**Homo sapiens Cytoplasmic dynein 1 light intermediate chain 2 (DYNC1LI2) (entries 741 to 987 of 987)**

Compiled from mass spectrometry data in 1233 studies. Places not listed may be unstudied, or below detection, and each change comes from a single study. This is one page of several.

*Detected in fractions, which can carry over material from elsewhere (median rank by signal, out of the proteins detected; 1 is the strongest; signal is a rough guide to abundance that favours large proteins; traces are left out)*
- brain white matter, myelin [#550 of 4600 (1 study)]
- hippocampus, lysis buffer extract [#560 of 4300 (1 study)]
- cerebral cortex, microvessels [#680 of 6100 (1 study)]
- cerebral cortex, synaptoneurosomes [#660 of 5400 (1 study)]
- cerebral cortex, insoluble fraction [#320 of 1200 (1 study)]
- foreskin fibroblasts, cytoplasm [#770 of 5900 (1 study)]
- iPSC-derived astrocytes, culture medium [#580 of 3100 (1 study)]
- hippocampus, RIPA buffer extract [#670 of 4200 (1 study)]
- spinal cord, synaptoneurosomes [#780 of 5500 (1 study)]
- angular gyrus, sarkosyl-insoluble fraction [#980 of 7500 (1 study)]
- neuroblastoma xenograft, plasma membrane [#780 of 4400 (1 study)]
- engineered vascular tissue, ECM-enriched extract (guanidine) [#1100 of 7800 (1 study)]
- HBEC34-KT cells, culture medium [#880 of 5000 (1 study)]
- iPSC-derived cortical neurons, insoluble fraction [#720 of 3200 (1 study)]
- MIA PaCa-2 cells, culture medium [#650 of 2500 (1 study)]
- angular gyrus, Sarkosyl-soluble fraction [#840 of 4000 (1 study)]
- AC16 cells, extracellular vesicles [#600 of 2000 (1 study)]
- engineered vascular tissue, soluble extract [#1200 of 8100 (1 study)]
- brain, sarkosyl-insoluble fraction [#700 of 2500 (1 study)]
- naive pluripotent stem cells, chromatin [#1100 of 5600 (1 study)]
- pancreatic cancer cell lines, cell surface [#890 of 3600 (1 study)]
- fibroblasts, cytosol (Homo sapiens with Murine respirovirus) [#1200 of 5900 (1 study)]
- iPSC-derived astrocytes, extracellular vesicles [#920 of 3600 (1 study)]
- fibroblasts, cytosol [#1200 of 6100 (1 study)]
- NCI-H358 cells in decellularized lung scaffold, extracellular matrix extract (Homo sapiens with Rattus norvegicus) [#840 of 3000 (1 study)]
- iPSC-derived astrocytes, extracellular vesicles (Homo sapiens with JC polyomavirus) [#930 of 3600 (1 study)]
- fibroblasts, organelles (Homo sapiens with Murine respirovirus) [#1300 of 6700 (1 study)]
- vascular smooth muscle cells, extracellular vesicles [#1000 of 3900 (1 study)]
- fibroblasts, organelles [#1300 of 6700 (1 study)]
- NBL-S cells, plasma membrane [#1200 of 4800 (1 study)]
- HEK293F cells, cytoplasm [#1300 of 5700 (1 study)]
- retina, RIPA buffer extract [#1100 of 4600 (1 study)]
- RPE1 cells, chromatin [#1200 of 4600 (1 study)]
- rhabdomyosarcoma cells, membranes [#1200 of 4500 (1 study)]
- MDA-MB-231 cells, nucleus [#1200 of 4600 (1 study)]
- IMR-90 cells, insoluble fraction [#1600 of 7300 (1 study)]
- A549 cells, late endosomes (Homo sapiens with Influenza A virus) [#2100 of 7200 (1 study)]
- glioblastoma cells, mitochondria-associated membranes [#2100 of 7500 (1 study)]
- A549 cells, early endosomes (Homo sapiens with Influenza A virus) [#2100 of 7400 (1 study)]

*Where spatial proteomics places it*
- cytosol [NCI-H1975 cells, NCI-H2009 cells, NCI-H727 cells, HFFF2 cells]
- cytosol, including cytoskeleton [HCC827 cells]

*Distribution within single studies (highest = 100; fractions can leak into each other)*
- pleura cancer cell lines 100, autonomic ganglia cancer cell lines 84, thyroid cancer cells 83, kidney cancer cell lines 70, down to haematopoietic and lymphoid cancer cell lines 24
- BT-20 cells 100, SUM149PT cells 90, HCC38 cells 82, MDA-MB-157 cells 72, down to CAL-51 cells 41
- HCC1937 cells 100, SUM185PE cells 75, MDA-MB-453 cells 67, MDA-MB-468 cells 61, down to HCC1599 cells 42
- neural progenitor cells 100, cortical neurons 92, induced pluripotent stem cells 27
- hepatic stellate cells 100, liver sinusoidal endothelial cells 66, Kupffer cells 32, hepatocytes 18
- foreskin fibroblasts 100, embryoid bodies 57, induced pluripotent stem cells 52
- foreskin fibroblasts 100, embryoid bodies 68, embryonic stem cells 55
- EOL-1 cells 100, THP-1 cells 86, KG-1a cells 69, SET-2 cells 62, down to SIG-M5 cells 11
- SK-MEL-3 cells 100, G-361 cells 82, SH-4 cells 64, RPMI-7951 cells 54, down to A375 cells 20
- HPB-ALL cells 100, TALL-104 cells 86, MOLT-14 cells 68, MOLT-17 cells 59, down to P30-OHKUBO cells 29
- COR-L24 cells 100, TT cells 55, SU.86.86 cells 49, KYSE-270 cells 35
- foreskin fibroblasts 100, 2102Ep cells 34, embryonic stem cells 32
- PNT2 cells membranes 100, Caco-2 cells membranes 21
- HUVEC 100, iPSC-derived endothelial cells 78, induced pluripotent stem cells 15
- SK-N-AS cells 100, CAL-33 cells 81, HEK293T cells 32, Jurkat cells 16
- RPE1 cells 100, HCT116 cells 56, U2OS cells 48, HEK293T cells 42
- SNU-182 cells 100, HepG2 cells 96, SNU-387 cells 87, PLC/PRF/5 cells 81, down to HuH-6 cells 38
- NCI-H2030 cells 100, SK-MEL-147 cells 59, BLM cells 48, LPS141 cells 43, down to K562 cells 6
- SW1990 cells 100, PANC-1 cells 55, MIA PaCa-2 cells 53, AsPC-1 cells 40, down to HPAC cells 34
- PH5CM-LTb1 cells 100, SNU-182 cells 89, PH5CH-LTm cells 87, HepG2 cells 86, down to Huh-6 cells 33
- SK-OV-3 cells 100, NIH:OVCAR-3 cells 56, KURAMOCHI cells 54, IGROV1 cells 45, down to OVSAHO cells 21
- fractions of neural stem cells: cytosol 100, whole 91, nucleus 25
- fractions of MDA-MB-231 cells: large extracellular vesicles 100, small extracellular vesicles 69, blebbisomes 63, motile vesicles 41

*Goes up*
- ZDHHC9 knockdown vs control shRNA, in human 143B osteosarcoma cells: 1.6x (n=3)
- term vs second trimester gestation, in extracellular vesicles isolated from human amniotic fluid: 2.5x (n=6)
- EBV infection (2 days) vs uninfected, in primary B cells isolated from human peripheral blood and cultured: 1.4x (n=3)
- EBV infection (4 days) vs uninfected, in primary B cells isolated from human peripheral blood and cultured: 1.5x (n=3)
- EBV infection (7 days) vs uninfected, in primary B cells isolated from human peripheral blood and cultured: 1.6x (n=3)
- EBV infection (14 days) vs uninfected, in primary B cells isolated from human peripheral blood and cultured: 1.8x (n=3)
- EBV infection (28 days) vs uninfected, in primary B cells isolated from human peripheral blood and cultured: 1.6x (n=3)
- SARS-CoV-2 infection (24 h) vs mock, in human Calu-3 cells: 1.6x (n=3)
- day 25 vs day 0 of differentiation, in human cerebral organoids derived from stem cells: 1.3x (n=4)
- day 43 vs day 0 of differentiation, in human cerebral organoids derived from stem cells: 1.8x (n=4)
- day 70 vs day 0 of differentiation, in human cerebral organoids derived from stem cells: 2.3x (n=4)
- day 120 vs day 0 of differentiation, in human cerebral organoids derived from stem cells: 2.5x (n=4)
- cortical organoids (IDMA medium) vs undifferentiated iPSCs, in 10-week cortical organoids differentiated from human induced pluripotent stem cells vs human induced pluripotent stem cells (UCLiOO017-A-1 line): 3.5x (n=3)
- cortical organoids (BrainPhys medium) vs undifferentiated iPSCs, in 10-week cortical organoids differentiated from human induced pluripotent stem cells vs human induced pluripotent stem cells (UCLiOO017-A-1 line): 3.7x (n=3)
- 14 days of differentiation (PBS) vs undifferentiated, in human neural stem cells differentiated in culture for 14 days vs human neural stem cells in culture: 1.8x (n=3)
- 120 days of differentiation vs undifferentiated stem cells, in human neocortex-derived neuroepithelial stem cell cultures: 1.8x (n=2)
- CSC-enriched spheroids in serum-free 3D culture vs adherent parental cells in serum-containing medium, in human HCT116 colorectal cancer cells: 3x (n=3)
- chronic heat stress 39 °C for 4 days vs 37 °C, wild type, in human HEK293T cells: 1.5x (n=3)
- chronic heat stress 39 °C for 4 days vs 37 °C, Hsp90α knockout, in human HEK293T cells: 2.3x (n=3)
- chronic heat stress 39 °C for 4 days vs 37 °C, Hsp90β knockout, in human HEK293T cells: 1.9x (n=3)
- 25 µM mitragynine (24 h) vs DMSO vehicle, in human HT-29 colorectal adenocarcinoma cells: 1.5x (n=5)
- 50 µM mitragynine (24 h) vs DMSO vehicle, in human HT-29 colorectal adenocarcinoma cells: 1.6x (n=5)
- induced hepatocytes vs iPSCs, both control, in induced hepatocytes differentiated from human iPSCs in culture vs human induced pluripotent stem cells: 2.9x (n=5)
- Ngn2-induced neurons (18 days) vs hiPSCs, in human hiPSC-derived Ngn2-induced neurons vs human hiPSCs: 8.1x (n=2)
- day 6 vs day 0 of neuronal differentiation, in H9 human embryonic stem cells differentiating into induced neurons by NGN2 induction: 1.3x (n=2)
- day 8 vs day 0 of neuronal differentiation, in H9 human embryonic stem cells differentiating into induced neurons by NGN2 induction: 1.7x (n=2)
- day 10 vs day 0 of neuronal differentiation, in H9 human embryonic stem cells differentiating into induced neurons by NGN2 induction: 2.1x (n=2)
- day 12 vs day 0 of neuronal differentiation, in H9 human embryonic stem cells differentiating into induced neurons by NGN2 induction: 2.4x (n=2)
- 9 days of differentiation vs undifferentiated iPSCs, in human iPSC-derived NGN2-induced glial-free excitatory neurons (igNeurons) differentiated from iPSCs: 4.1x (n=3)
- day 40 neurons vs undifferentiated iPSCs, in human iPSC-derived NGN2-induced glial-free excitatory neurons (igNeurons) differentiated from iPSCs: 4.5x (n=3)
- day 7 of neuronal induction vs undifferentiated iPSCs, in human iPSC-derived cells carrying doxycycline-inducible NGN2, cultured feeder-free: 5x (n=3)
- day 14 of neuronal induction vs undifferentiated iPSCs, in human iPSC-derived cells carrying doxycycline-inducible NGN2, cultured feeder-free: 4.6x (n=3)
- day 60 vs day 5 of maturation, cTnC D65A mutant, in human iPSC-derived cardiomyocytes: 1.8x (n=3)
- iPSC-derived endothelial cells (day 21) vs undifferentiated iPSCs, in human iPSC-derived endothelial cells vs human induced pluripotent stem cells: 4.1x (n=3)
- day 17 of differentiation vs day 0, in human induced pluripotent stem cells differentiated into keratinocytes in culture: 2.2x (n=5)
- day 7 of neuronal differentiation vs undifferentiated iPSCs, in human KOLF2.1J iPSCs differentiated into neurons in culture: 2.6x (n=5)
- day 10 of neuronal differentiation vs undifferentiated iPSCs, in human KOLF2.1J iPSCs differentiated into neurons in culture: 3.4x (n=5)
- day 14 of neuronal differentiation vs undifferentiated iPSCs, in human KOLF2.1J iPSCs differentiated into neurons in culture: 3.1x (n=5)
- day 21 of neuronal differentiation vs undifferentiated iPSCs, in human KOLF2.1J iPSCs differentiated into neurons in culture: 2.8x (n=5)
- day 28 of neuronal differentiation vs undifferentiated iPSCs, in human KOLF2.1J iPSCs differentiated into neurons in culture: 2.8x (n=5)
- day 5 vs day 0 of doxycycline-induced NGN3 differentiation, in human NGN3-inducible iPSC-derived neurons (NGN3m line) differentiated in culture: 2.6x (n=3)
- day 5 vs day 3 of doxycycline-induced NGN3 differentiation, in human NGN3-inducible iPSC-derived neurons (NGN3m line) differentiated in culture: 2x (n=3)
- day 34 vs day 22 of differentiation, in kidney organoids differentiated from human induced pluripotent stem cells: 1.6x (n=3)
- differentiation day 4 (96 h) vs proliferating myoblasts (day -1), in immortalized human KM155C25 skeletal muscle satellite cells: 1.3x (n=3)
- day 15 of differentiation vs day 0, wild type, in human LUHMES cells differentiated towards neurons in culture: 4.4x (n=3)
- lung adenocarcinoma vs matched adjacent normal lung, in surgically resected lung tissue from lung adenocarcinoma patients: 2.3x (n=22)
- TGF-β1 (10 days) vs untreated, in human MCF10A cells: 1.7x (n=2)
- palbociclib (7 days) vs DMSO, in serum-free culture medium of human MDA-MB-231 breast cancer cells: 1.4x (n=3)
- differentiation time point 10 vs time point 1, in human iPSC-derived patterned motor neurons: 2.4x (n=2)
- day 10 vs day 1 of differentiation, without IGF1, in primary human myotubes differentiated in culture from skeletal muscle myoblasts in serum-free medium: 1.6x (n=4)
- neural progenitor cells vs pluripotent stem cells, in neural progenitor cells differentiated from human induced pluripotent stem cells vs human induced pluripotent stem cells: 3.7x (n=6)
- day 8 vs day 0 of neuronal induction, 2D culture, in human ReNcell neural stem cells differentiated into neurons: 1.6x (n=2)
- day 18 vs day 0 of neuronal induction, 2D culture, in human ReNcell neural stem cells differentiated into neurons: 2x (n=2)
- day 8 vs day 0 of neuronal induction, 3D culture, in human ReNcell neural stem cells differentiated into neurons: 1.5x (n=2)
- palbociclib alone (enlarged) vs palbociclib plus Torin1 for 6 days, in human RPE1 cells arrested in G1 with palbociclib: 1.3x (n=3)
- PMA-differentiated M0 macrophages vs undifferentiated THP-1 monocytes, in PMA-differentiated human THP-1 macrophages vs human THP-1 cells: 1.8x (n=3)
- DON plus prostratin vs untreated, in human U1 promonocytic cells latently infected with HIV-1: 1.3x (n=3)
- CPSF6 knockdown vs non-silencing control, both at 37 °C, in human U-2 OS osteosarcoma cells: 2x (n=4)
- CPSF6 knockdown vs non-silencing control, both at 32 °C, in human U-2 OS osteosarcoma cells: 1.7x (n=4)
- CPSF6 knockdown vs non-silencing control, both at 39 °C, in human U-2 OS osteosarcoma cells: 2x (n=4)

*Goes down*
- 22Rv1 prostate cancer cells vs benign RWPE-1 cells, both in MEM, in human 22Rv1 prostate cancer cells vs human RWPE-1 benign prostate epithelial cells: 2x (n=3)
- adipogenic differentiation (14 days) vs undifferentiated, in human bone marrow-derived mesenchymal stromal cells expanded in culture: 2.3x (n=5)
- invasive carcinoma vs FOXJ1-negative epithelium, in laser-microdissected epithelial cells from human fallopian tube lesions and high-grade serous carcinoma: 1.5x (n=6)
- HNF4A DNA-binding domain deletion vs wild type, at day 16, in immature hepatocytes (day 16 of differentiation) derived from human embryonic stem cells: 1.6x (n=4)
- narciclasine (24 h) vs DMSO, in human HMC3 microglial cells: 1.7x (n=3)
- iPSC 201B7 vs parental dermal fibroblasts, in human induced pluripotent stem cells 201B7 vs human dermal fibroblasts HDF1388 in culture: 1.9x (n=3)
- aneurysm tissue without thrombus vs control aorta, in infrarenal abdominal aorta tissue from human adults: 2.2x (n=5)
- pro-fibrotic conditions (no bFGF, higher seeding density) vs control (bFGF), in decellularized extracellular matrix deposited by iPSC-derived cardiac fibroblasts: 1.8x (n=3)
- day 7 of differentiation vs day 0 iPSCs, in human Ff-I01 iPSCs differentiated into hepatocyte-like cells in 2D culture: 2.2x (n=3)
- day 9 of differentiation vs day 0 iPSCs, in human Ff-I01 iPSCs differentiated into hepatocyte-like cells in 2D culture: 1.3x (n=3)
- day 11 of differentiation vs day 0 iPSCs, in human Ff-I01 iPSCs differentiated into hepatocyte-like cells in 2D culture: 1.3x (n=3)
- day 13 of differentiation vs day 0 iPSCs, in human Ff-I01 iPSCs differentiated into hepatocyte-like cells in 2D culture: 1.4x (n=3)
- day 17 of differentiation vs day 0 iPSCs, in human Ff-I01 iPSCs differentiated into hepatocyte-like cells in 2D culture: 2.7x (n=2)
- chronic BRAF-inhibitor resistant vs parental, both DMSO-treated, in human K029A melanoma cells: 1.6x (n=3)
- LNCaP prostate cancer cells vs benign RWPE-1 cells, both in MEM, in human LNCaP prostate cancer cells vs human RWPE-1 benign prostate epithelial cells: 1.7x (n=3)
- DNMT3L knockout vs wild type, in chromatin-enriched fraction of human H9 naive pluripotent stem cells: 1.7x (n=3)
- P3H1 siRNA vs control siRNA, in human PANC-1 pancreatic cancer cells: 1.7x (n=3)
- 500 nM brequinar (7 days) vs DMSO, in human PaTu-8902 pancreatic cancer cells: 1.7x (n=3)
- 5 uM brequinar (7 days) vs DMSO, in human PaTu-8902 pancreatic cancer cells: 1.7x (n=3)
- periprosthetic joint infection vs non-infectious arthroplasty failure, in sonicate fluid from arthroplasty components removed at revision surgery from people: 1.8x (n=24)
- FB23-2 (8 µM, 24 h) vs DMSO, in patient-derived SU-DIPGXIII diffuse midline glioma cells: 1.6x (n=3)
- Semliki Forest virus infection vs mock, in human THP-1 cells: 1.8x (n=4)
- 32 °C vs 37 °C in non-silencing control cells, in human U-2 OS osteosarcoma cells: 1.8x (n=4)
- 32 °C vs 37 °C in CPSF6 knockdown cells, in human U-2 OS osteosarcoma cells: 2x (n=4)
- TBXT-inhibiting DARPin D4 vs control DARPin E3_5, both with non-targeting sgRNA, in human UM-Chor1 chordoma cells expressing Cas9: 1.6x (n=3)

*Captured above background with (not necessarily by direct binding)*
- 3xFLAG-AMBRA1 pull-down vs 3xFLAG alone, in anti-FLAG pull-downs from human BT-12 atypical teratoid rhabdoid tumor cells: 2x (n=5)
- biotin labeling vs no biotin, both after bafilomycin A1 pretreatment, in streptavidin pull-downs from human cells expressing miniTurbo-OPTN-GFP: 6.2x (n=4)
- TurboID-TTC5 pull-down vs untagged cells, both DMSO, in streptavidin pull-downs of biotinylated proteins from human Flp-In T-REx HEK293 cells: 2.1x (n=2)
- HA-miniTurboID-DPP9 pull-down vs DPP9 knockout cells without bait, in streptavidin pull-downs of biotinylated proteins from human HEK293 DPP9 knockout Flp-In T-REx cells: quantified only in mTB-DPP9 bait (n=3)
- wild-type SGTA-BioID2 vs Myc-BioID2, in streptavidin pull-downs of biotinylated proteins from SGTA-knockout human HepG2 cells expressing BioID2 fusions: 2.3x (n=3)
- IFNAR2-TurboID vs Lyn11-GFP-TurboID, no IFN-α2, in streptavidin pull-downs of biotinylated proteins from human MRC-5/hTERT lung fibroblasts expressing TurboID fusions: quantified only in IFNAR2 0 min (n=3)
- IFNAR2-TurboID vs Lyn11-GFP-TurboID, both with IFN-α2 for 20 min, in streptavidin pull-downs of biotinylated proteins from human MRC-5/hTERT lung fibroblasts expressing TurboID fusions: quantified only in IFNAR2 20 min (n=3)
- IFNAR2-TurboID vs Lyn11-GFP-TurboID, both with IFN-α2 for 60 min, in streptavidin pull-downs of biotinylated proteins from human MRC-5/hTERT lung fibroblasts expressing TurboID fusions: quantified only in IFNAR2 60 min (n=3)
- BirA*-KRasG12V pull-down vs BirA* alone, cells on plastic dishes, in streptavidin pull-downs from a human pancreatic cell line (KP4, Suit-2 or h6c7) expressing BirA* constructs: 2.3x (n=3)

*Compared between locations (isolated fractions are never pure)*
- embryonal carcinoma cells vs foreskin fibroblasts, in Homo sapiens: 2.7x lower (n=3)
- nucleus vs cytosol, resting cells, in Homo sapiens CD4+ T cells: 3.7x lower (n=3)
- membrane/organelle fraction vs cytosol, resting cells, in Homo sapiens CD4+ T cells: 3.1x lower (n=3)
- DCX-YFP positive vs negative cells, time point 2, in FACS-sorted cells from human cerebral organoids carrying a DCX-YFP reporter: 5.1x higher (n=3)
- nucleus vs cytoplasm in mock-infected cells, in Homo sapiens cultured cells: 8.6x lower (n=4)
- exomeres vs extracellular vesicle pellet, 3D culture, in conditioned medium of human DiFi colorectal cancer cells: quantified only in EV pellet 3D (n=3)
- supermeres vs extracellular vesicle pellet, 3D culture, in conditioned medium of human DiFi colorectal cancer cells: quantified only in EV pellet 3D (n=3)
- embryonic stem cells vs foreskin fibroblasts, in Homo sapiens: 3.1x lower (n=3)
- fibroblasts vs embryonic stem cells, in Homo sapiens: 1.6x higher (n=3)
- fibroblastic foci vs IPF alveoli, in laser-capture microdissected formalin-fixed lung tissue from humans: 2.5x higher (n=12)
- fibroblasts vs iPSCs, in Homo sapiens: 1.9x higher (n=3)
- foreskin fibroblasts vs H9 embryonic stem cells, in Homo sapiens: 1.5x higher (n=3)
- foreskin fibroblasts vs HS980 embryonic stem cells, in Homo sapiens: 1.8x higher (n=3)
- nuclear vs cytoplasmic fraction, mock-infected, in Homo sapiens foreskin fibroblasts: 3.1x lower (n=3)
- immortalized HCMEC/D3 cells vs primary HBMVEC, in Homo sapiens: 1.9x lower (n=3)
- HCT116 vs HCT15 cells, both with BSA vehicle, in Homo sapiens: 1.5x lower (n=6)
- nuclear fraction vs cytoplasmic fraction, in Homo sapiens HEK293F cells: 2.4x lower (n=4)
- hepatic stellate cells vs hepatocytes, in Homo sapiens: 5.8x higher (n=3)
- HT-29 cells vs iPSCs, in Homo sapiens: 1.6x higher (n=3)
- HUVECs vs iPSCs, in Homo sapiens: 5.5x higher (n=3)
- KURAMOCHI vs OVSAHO cells, in Homo sapiens: 2.5x higher (n=6)
- KURAMOCHI vs CAOV3 cells, in Homo sapiens: 1.7x higher (n=6)
- liver sinusoidal endothelial cells vs hepatocytes, in Homo sapiens: 3.8x higher (n=3)
- MoVes vs small EVs, in extracellular vesicles from human MDA-MB-231 breast cancer cells: 1.6x lower (n=3)
- nucleus vs whole cell input, in human neural stem cells: 3.6x lower (n=4)
- nucleus vs cytosol, in human neural stem cells: 4x lower (n=4)
- hSYN1::dTomato+ neurons vs SOX2::EGFP+ progenitors at day 40, in Homo sapiens: 2.1x higher (n=3)
- PC3 vs 22RV1 cells, both vehicle controls in full medium, in Homo sapiens: 2.1x higher (n=2)
- fast-twitch vs slow-twitch fibers, before training, in Homo sapiens skeletal muscle fibers: 5x lower (n=5)
- whole adipose tissue vs stromal vascular fraction, in Homo sapiens: 1.6x higher (n=7)
- white matter vs cortex in control brain, in laser-microdissected formalin-fixed post-mortem human brain tissue: 1.9x higher (n=3)

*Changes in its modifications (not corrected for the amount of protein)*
- K285 acetylation (O43237): HDAC3 knockout with catalytically inactive HDAC3 vs wild type, in human HAP1 cells: 1.5x lower (n=3)
- S194 phosphorylation (O43237): MRTX1257 (72 h) vs DMSO, in human NCI-H358 lung cancer cells: 1.3x lower (n=4)
- S194 phosphorylation (O43237): USP7 inhibitor (2 h) vs untreated, in human retinal pigment epithelial cells: 1.4x lower (n=3)
- S194 phosphorylation (O43237): USP7 inhibitor (4 h) vs untreated, in human retinal pigment epithelial cells: 1.5x lower (n=2)
- S194 phosphorylation (O43237): okadaic acid vs untreated, in human retinal pigment epithelial cells: 1.3x lower (n=3)
- S194 phosphorylation (O43237): DYRK1B-SFB overexpression (doxycycline, 36 h) vs DYRK1B control line, in human RPE1 epithelial cells: 1.5x lower (n=2)
- S194 phosphorylation (O43237): DYRK1A(WT)-SFB overexpression vs parental, in human RPE-1 retinal pigment epithelial cells: 1.8x lower (n=4)
- S194 phosphorylation (O43237): kinase-dead DYRK1A(K188R)-SFB vs wild-type DYRK1A-SFB overexpression, in human RPE-1 retinal pigment epithelial cells: 1.7x higher (n=4)
- S194 phosphorylation (O43237): 4 days vs 0 min of differentiation, in human pluripotent stem cells differentiating into cerebral organoids: 1.7x lower (n=4)
- S194 phosphorylation (O43237): 8 days vs 0 min of differentiation, in human pluripotent stem cells differentiating into cerebral organoids: 1.4x lower (n=4)
- S194 phosphorylation (O43237): MRTX1257 (72 h) vs DMSO, in human SW837 colorectal cancer cells: 1.4x lower (n=4)
- S203 phosphorylation (O43237): 2 µM rosiglitazone vs solvent control, in differentiated human SGBS adipocytes at day 12: 2.2x higher (n=4)
- S205 phosphorylation (O43237): 10% serum (10 min) vs untreated, in human cardiac myocytes (HCM) in culture: 170x lower (n=4)
- S381 phosphorylation (O43237): vvDD-IL2 vaccinia virus infection vs mock, in human PANC-1 pancreatic carcinoma cells: 1.6x lower (n=4)
- S383 phosphorylation (O43237): CT45 siRNA vs control siRNA, untreated, in human 59M ovarian cancer cells: 1.8x higher (n=4)
- S383 phosphorylation (O43237): MRTX1257 (24 h) vs DMSO, in human NCI-H358 lung cancer cells: 1.4x higher (n=4)
- S383 phosphorylation (O43237): vvDD-IL2 vaccinia virus infection vs mock, in human PANC-1 pancreatic carcinoma cells: 1.5x lower (n=4)
- S383 phosphorylation (O43237): okadaic acid vs untreated, in human retinal pigment epithelial cells: 2.2x higher (n=3)
- S383 phosphorylation (O43237): 4 days vs 0 min of differentiation, in human pluripotent stem cells differentiating into cerebral organoids: 1.5x lower (n=4)
- S383 phosphorylation (O43237): LB-100 (4 µM, 12 h) vs untreated, in human SW-480 colorectal adenocarcinoma cells: 2.3x higher (n=4)
- S383 and/or S391 phosphorylation (O43237): DYRK1A(WT)-SFB overexpression vs parental, in human RPE-1 retinal pigment epithelial cells: 1.7x lower (n=4)
- S383 and/or S391 phosphorylation (O43237): kinase-dead DYRK1A(K188R)-SFB vs wild-type DYRK1A-SFB overexpression, in human RPE-1 retinal pigment epithelial cells: 1.6x higher (n=4)
- S391 phosphorylation (O43237): vvDD-IL2 vaccinia virus infection vs mock, in human PANC-1 pancreatic carcinoma cells: 1.7x lower (n=4)
- S391 phosphorylation (O43237): okadaic acid vs untreated, in human retinal pigment epithelial cells: 1.9x higher (n=3)
- S391 phosphorylation (O43237): 4 days vs 0 min of differentiation, in human pluripotent stem cells differentiating into cerebral organoids: 1.4x lower (n=4)
- S391 phosphorylation (O43237): LB-100 (4 µM, 12 h) vs untreated, in human SW-480 colorectal adenocarcinoma cells: 3.2x higher (n=4)
- S406 phosphorylation (O43237): MRTX1257 (72 h) vs DMSO, in human SW837 colorectal cancer cells: 1.4x lower (n=4)
- S407 phosphorylation (O43237): CRP-XL (10 µg/ml, 5 min) vs resting, in washed blood platelets from healthy adult volunteers: 1.6x lower (n=5)
- S407 phosphorylation (O43237): 10% serum (10 min) vs untreated, in human cardiac myocytes (HCM) in culture: 260x lower (n=4)
- S407 phosphorylation (O43237): Salmonella infection (30 min) vs uninfected, in human HCT116 cells: 2.1x lower (n=3)
- S407 phosphorylation (O43237): Salmonella infection (2 h) vs uninfected, in human HCT116 cells: 3x lower (n=3)
- S407 phosphorylation (O43237): MRTX1257 (24 h) vs DMSO, in human MIA PaCa-2 pancreatic cancer cells: 1.4x lower (n=4)
- S407 phosphorylation (O43237): vvDD-IL2 vaccinia virus infection vs mock, in human PANC-1 pancreatic carcinoma cells: 1.9x lower (n=4)
- S407 phosphorylation (O43237): 4 days vs 0 min of differentiation, in human pluripotent stem cells differentiating into cerebral organoids: 1.9x lower (n=4)
- S407 phosphorylation (O43237): 8 days vs 0 min of differentiation, in human pluripotent stem cells differentiating into cerebral organoids: 1.7x lower (n=4)
- S443 phosphorylation (O43237): 30 min anti-IgM stimulation vs unstimulated, both with DMSO solvent, in human BL-2 Burkitt lymphoma cells: 2x lower (n=2)
- S443 phosphorylation (O43237): cisplatin for 24 h vs untreated, V5-CT45 cells, in human OVCAR5 ovarian cancer cells: 2.8x higher (n=4)
- S443 phosphorylation (O43237): vvDD-IL2 vaccinia virus infection vs mock, in human PANC-1 pancreatic carcinoma cells: 1.6x lower (n=4)
- S443 phosphorylation (O43237): LB-100 (4 µM, 12 h) vs untreated, in human SW-480 colorectal adenocarcinoma cells: 4x higher (n=4)
- S443 phosphorylation (O43237): 10 µM ALGERNON (72 h) vs untreated, in human U251 glioblastoma cells: 2x higher (n=4)
- S443 and/or S446 phosphorylation (O43237): doxycycline-induced KRAS G12D vs vehicle, in human iPSC-derived alveolar epithelial type 2 cells carrying doxycycline-inducible KRAS G12D: 1.3x lower (n=4)
- S446 phosphorylation (O43237): 30 min anti-IgM stimulation vs unstimulated, both with DMSO solvent, in human BL-2 Burkitt lymphoma cells: 2x lower (n=2)
- S446 phosphorylation (O43237): 10% serum (10 min) vs untreated, in human cardiac myocytes (HCM) in culture: 1.6x higher (n=4)
- S446 phosphorylation (O43237): 10% serum (10 min) vs untreated, in human HaCaT cells: 1.6x lower (n=4)
- S446 phosphorylation (O43237): MRTX1257 (24 h) vs DMSO, in human MIA PaCa-2 pancreatic cancer cells: 1.7x lower (n=4)
- S446 phosphorylation (O43237): 10% serum (10 min) vs untreated, in human ML-1 cells: 1.6x higher (n=4)
- S446 phosphorylation (O43237): cisplatin for 24 h vs untreated, V5-CT45 cells, in human OVCAR5 ovarian cancer cells: 1.7x higher (n=4)
- S446 phosphorylation (O43237): vvDD-IL2 vaccinia virus infection vs mock, in human PANC-1 pancreatic carcinoma cells: 1.4x lower (n=4)
- S446 phosphorylation (O43237): okadaic acid vs untreated, in human retinal pigment epithelial cells: 1.6x higher (n=3)
- S446 phosphorylation (O43237): DYRK1B-SFB overexpression (doxycycline, 36 h) vs DYRK1B control line, in human RPE1 epithelial cells: 1.7x lower (n=2)
- S446 phosphorylation (O43237): DYRK1A(WT)-SFB overexpression vs parental, in human RPE-1 retinal pigment epithelial cells: 1.5x lower (n=4)
- S446 phosphorylation (O43237): kinase-dead DYRK1A(K188R)-SFB vs wild-type DYRK1A-SFB overexpression, in human RPE-1 retinal pigment epithelial cells: 1.8x higher (n=4)
- S446 phosphorylation (O43237): LB-100 (4 µM, 12 h) vs untreated, in human SW-480 colorectal adenocarcinoma cells: 2.9x higher (n=4)
- S446 phosphorylation (O43237): 10 µM ALGERNON (72 h) vs untreated, in human U251 glioblastoma cells: 1.7x higher (n=4)
- S487 phosphorylation (O43237): 10% serum (10 min) vs untreated, in human cardiac myocytes (HCM) in culture: 2.2x higher (n=4)
- T376 phosphorylation (O43237): USP7 inhibitor (2 h) vs untreated, in human retinal pigment epithelial cells: 1.3x higher (n=3)
- T376 phosphorylation (O43237): USP7 inhibitor (4 h) vs untreated, in human retinal pigment epithelial cells: 1.5x higher (n=2)
- T376 phosphorylation (O43237): okadaic acid vs untreated, in human retinal pigment epithelial cells: 3.3x higher (n=3)